# STAU1 – Staufen double-stranded RNA binding protein 1 in Chlorocebus sabaeus [A0A0D9RR49]

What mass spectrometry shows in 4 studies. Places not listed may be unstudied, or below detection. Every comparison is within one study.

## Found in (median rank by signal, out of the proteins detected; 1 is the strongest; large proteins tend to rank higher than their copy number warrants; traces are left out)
• COS-7 cells: rank 670 of 7900 (1 study)
• Vero E6 cells (Chlorocebus sabaeus with Severe acute respiratory syndrome coronavirus 2): rank 1000 of 4400 (3 studies, 860 to 2700)
• Vero E6 cells: rank 2100 of 5100 (2 studies, 1500 to 2700)